== Protein content of human blood serum from healthy adults ==

Serum from healthy adults, collected as controls for a study of multiple myeloma, was digested with trypsin, labelled with isobaric tags, fractionated and analysed by LC-MS/MS. Serum is dominated by a few very abundant liver-made carrier proteins and by immunoglobulins, so lower-abundance proteins are hard to reach without depletion.

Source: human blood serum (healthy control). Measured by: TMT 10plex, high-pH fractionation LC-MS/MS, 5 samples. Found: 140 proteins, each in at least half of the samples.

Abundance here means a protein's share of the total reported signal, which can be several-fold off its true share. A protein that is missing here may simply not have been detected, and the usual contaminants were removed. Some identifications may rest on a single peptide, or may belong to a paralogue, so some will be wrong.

- Albumin (ALB) [P02768]; 56%
- Serotransferrin (TF) [P02787]; 5.3%
- Apolipoprotein A-I (APOA1) [P02647]; 4.5%
- Complement C3 (C3) [P01024]; 3.8%
- Alpha-1-antitrypsin (SERPINA1) [P01009]; 3.6%
- Alpha-2-macroglobulin (A2M) [P01023]; 2.4%
- Immunoglobulin heavy constant gamma 1 (IGHG1) [P01857]; 1.8%
- Immunoglobulin heavy constant gamma 2 (IGHG2) [P01859]; 1.6%
- Apolipoprotein B-100 (APOB) [P04114]; 1.5%
- Immunoglobulin lambda constant 2 (IGLC2) [P0DOY2]; 1.2%
- Immunoglobulin lambda-like polypeptide 5 (IGLL5) [B9A064]; 1.2%
- Haptoglobin (HP) [P00738]; 1.1%
- Vitamin D-binding protein (GC) [P02774]; 0.94%
- Immunoglobulin heavy constant alpha 1 (IGHA1) [P01876]; 0.92%
- Apolipoprotein A-II (APOA2) [P02652]; 0.91%
- Hemopexin (HPX) [P02790]; 0.87%
- Afamin (AFM) [P43652]; 0.78%
- Immunoglobulin kappa constant (IGKC) [P01834]; 0.54%
- Complement factor H (CFH) [P08603]; 0.53%
- Ceruloplasmin (CP) [P00450]; 0.52%
- Kininogen-1 (KNG1) [P01042]; 0.46%
- Apolipoprotein A-IV (APOA4) [P06727]; 0.42%
- Immunoglobulin heavy constant mu (IGHM) [P01871]; 0.41%
- Complement factor B (CFB) [P00751]; 0.37%
- Plasminogen (PLG) [P00747]; 0.36%
- Inter-alpha-trypsin inhibitor heavy chain H2 (ITIH2) [P19823]; 0.31%
- Alpha-1-antichymotrypsin (SERPINA3) [P01011]; 0.28%
- Fibronectin (FN1) [P02751]; 0.27%
- C4b-binding protein alpha chain (C4BPA) [P04003]; 0.27%
- Antithrombin-III (SERPINC1) [P01008]; 0.24%
- Inter-alpha-trypsin inhibitor heavy chain H1 (ITIH1) [P19827]; 0.24%
- Alpha-2-HS-glycoprotein (AHSG) [P02765]; 0.24%
- Protein AMBP (AMBP) [P02760]; 0.23%
- Vitronectin (VTN) [P04004]; 0.22%
- Apolipoprotein C-I (APOC1) [P02654]; 0.2%
- Hemoglobin subunit alpha (HBA1) [P69905]; 0.2%
- Alpha-1-acid glycoprotein 1 (ORM1) [P02763]; 0.2%
- Apolipoprotein C-II (APOC2) [P02655]; 0.19%
- Inter-alpha-trypsin inhibitor heavy chain H4 (ITIH4) [Q14624]; 0.19%
- Apolipoprotein C-III (APOC3) [P02656]; 0.19%
- Apolipoprotein E (APOE) [P02649]; 0.19%
- Hemoglobin subunit beta (HBB) [P68871]; 0.17%
- Clusterin (CLU) [P10909]; 0.17%
- Immunoglobulin heavy constant gamma 3 (IGHG3) [P01860]; 0.17%
- Beta-2-glycoprotein 1 (APOH) [P02749]; 0.15%
- Gelsolin (GSN) [P06396]; 0.15%
- Immunoglobulin J chain (JCHAIN) [P01591]; 0.14%
- Immunoglobulin kappa variable 4-1 (IGKV4-1) [P06312]; 0.13%
- Angiotensinogen (AGT) [P01019]; 0.13%
- Heparin cofactor 2 (SERPIND1) [P05546]; 0.11%
- Transthyretin (TTR) [P02766]; 0.11%
- Histidine-rich glycoprotein (HRG) [P04196]; 0.1%
- Complement C5 (C5) [P01031]; 0.1%
- Immunoglobulin kappa variable 2-30 (IGKV2-30) [P06310]; 0.094%
- Complement factor I (CFI) [P05156]; 0.093%
- Immunoglobulin heavy variable 4-34 (IGHV4-34) [P06331]; 0.093%
- Complement component C7 (C7) [P10643]; 0.09%
- Retinol-binding protein 4 (RBP4) [P02753]; 0.088%
- Alpha-1B-glycoprotein (A1BG) [P04217]; 0.085%
- Prothrombin (F2) [P00734]; 0.082%
- Plasma protease C1 inhibitor (SERPING1) [P05155]; 0.074%
- Immunoglobulin kappa light chain (P0DOX7); 0.071%
- Serum paraoxonase/arylesterase 1 (PON1) [P27169]; 0.069%
- Immunoglobulin heavy variable 3-7 (IGHV3-7) [P01780]; 0.068%
- CD5 antigen-like (CD5L) [O43866]; 0.067%
- Platelet basic protein (PPBP) [P02775]; 0.066%
- Complement component C6 (C6) [P13671]; 0.065%
- N-acetylmuramoyl-L-alanine amidase (PGLYRP2) [Q96PD5]; 0.065%
- Complement C1r subcomponent (C1R) [P00736]; 0.064%
- Immunoglobulin alpha-2 heavy chain (P0DOX2); 0.064%
- Complement component C9 (C9) [P02748]; 0.063%
- Zinc-alpha-2-glycoprotein (AZGP1) [P25311]; 0.06%
- Plasma kallikrein (KLKB1) [P03952]; 0.055%
- Immunoglobulin heavy variable 3-49 (IGHV3-49) [A0A0A0MS15]; 0.052%
- Alpha-1-acid glycoprotein 2 (ORM2) [P19652]; 0.052%
- Complement component C8 beta chain (C8B) [P07358]; 0.05%
- Apolipoprotein L1 (APOL1) [O14791]; 0.05%
- Fibrinogen alpha chain (FGA) [P02671]; 0.045%
- Lumican (LUM) [P51884]; 0.042%
- Immunoglobulin heavy variable 3-74 (IGHV3-74) [A0A0B4J1X5]; 0.038%
- Immunoglobulin kappa variable 3-20 (IGKV3-20) [P01619]; 0.038%
- Serum amyloid P-component (APCS) [P02743]; 0.038%
- Complement C1s subcomponent (C1S) [P09871]; 0.037%
- Alpha-2-antiplasmin (SERPINF2) [P08697]; 0.034%
- Corticosteroid-binding globulin (SERPINA6) [P08185]; 0.034%
- Leucine-rich alpha-2-glycoprotein (LRG1) [P02750]; 0.033%
- Apolipoprotein D (APOD) [P05090]; 0.03%
- Serum amyloid A-4 protein (SAA4) [P35542]; 0.029%
- Apolipoprotein F (APOF) [Q13790]; 0.024%
- Apolipoprotein M (APOM) [O95445]; 0.024%
- Fetuin-B (FETUB) [Q9UGM5]; 0.022%
- Attractin (ATRN) [O75882]; 0.021%
- Complement C1q subcomponent subunit B (C1QB) [P02746]; 0.021%
- Histone acetyltransferase KAT2B (KAT2B) [Q92831]; 0.02%
- Carboxypeptidase N subunit 2 (CPN2) [P22792]; 0.02%
- Thyroxine-binding globulin (SERPINA7) [P05543]; 0.019%
- Coagulation factor X (F10) [P00742]; 0.018%
- Complement component C8 alpha chain (C8A) [P07357]; 0.017%
- Ninein (NIN) [Q8N4C6]; 0.017%
- Immunoglobulin heavy constant gamma 4 (IGHG4) [P01861]; 0.016%
- Complement C1q subcomponent subunit A (C1QA) [P02745]; 0.016%
- Immunoglobulin lambda variable 1-51 (IGLV1-51) [P01701]; 0.015%
- Immunoglobulin lambda constant 7 (IGLC7) [A0M8Q6]; 0.015%
- Glutathione peroxidase 3 (GPX3) [P22352]; 0.014%
- Immunoglobulin heavy variable 1-3 (IGHV1-3) [A0A0C4DH29]; 0.014%
- Pigment epithelium-derived factor (SERPINF1) [P36955]; 0.013%
- Tripartite motif-containing protein 3 (TRIM3) [O75382]; 0.013%
- Immunoglobulin kappa variable 1-6 (IGKV1-6) [A0A0C4DH72]; 0.012%
- Nesprin-2 (SYNE2) [Q8WXH0]; 0.012%
- Complement factor H-related protein 1 (CFHR1) [Q03591]; 0.011%
- Thrombospondin-1 (THBS1) [P07996]; 0.011%
- Coagulation factor XIII B chain (F13B) [P05160]; 0.0089%
- Phosphatidylinositol-glycan-specific phospholipase D (GPLD1) [P80108]; 0.0085%
- Immunoglobulin kappa variable 2-29 (IGKV2-29) [A2NJV5]; 0.0081%
- Complement C1r subcomponent-like protein (C1RL) [Q9NZP8]; 0.0081%
- Complement C4-A (C4A) [P0C0L4]; 0.008%
- RecQ-mediated genome instability protein 1 (RMI1) [Q9H9A7]; 0.0077%
- von Willebrand factor (VWF) [P04275]; 0.0076%
- Haptoglobin-related protein (HPR) [P00739]; 0.0069%
- Insulin-like growth factor-binding protein complex acid labile subunit (IGFALS) [P35858]; 0.0068%
- Phospholipid transfer protein (PLTP) [P55058]; 0.0067%
- Complement C1q subcomponent subunit C (C1QC) [P02747]; 0.0053%
- Tetranectin (CLEC3B) [P05452]; 0.0049%
- General transcription factor IIF subunit 1 (GTF2F1) [P35269]; 0.0047%
- Mannan-binding lectin serine protease 2 (MASP2) [O00187]; 0.0042%
- Immunoglobulin lambda variable 3-1 (IGLV3-1) [P01715]; 0.0036%
- Thymosin beta-4 (TMSB4X) [P62328]; 0.0034%
- Pregnancy zone protein (PZP) [P20742]; 0.0033%
- Complement C2 (C2) [P06681]; 0.003%
- Cystatin-C (CST3) [P01034]; 0.0029%
- Apolipoprotein(a) (LPA) [P08519]; 0.0024%
- Platelet factor 4 variant (PF4V1) [P10720]; 0.0023%
- Lipopolysaccharide-binding protein (LBP) [P18428]; 0.0022%
- Insulin-like growth factor-binding protein 3 (IGFBP3) [P17936]; 0.0022%
- Mannan-binding lectin serine protease 1 (MASP1) [P48740]; 0.002%
- Immunoglobulin kappa variable 1-27 (IGKV1-27) [A0A075B6S5]; 0.0015%
- Adiponectin (ADIPOQ) [Q15848]; 0.0015%
- Sex hormone-binding globulin (SHBG) [P04278]; 0.001%
- Fibulin-1 (FBLN1) [P23142]; 0.00068%
- Fibrinogen beta chain (FGB) [P02675]; 0.00015%

Albumin leads the list, followed by transferrin, apolipoprotein A-I, complement C3 and alpha-1-antitrypsin, which is the expected order for undepleted serum. Immunoglobulin chains of several classes are prominent. Small amounts of hemoglobin chains show the usual slight carry-over of red cell contents.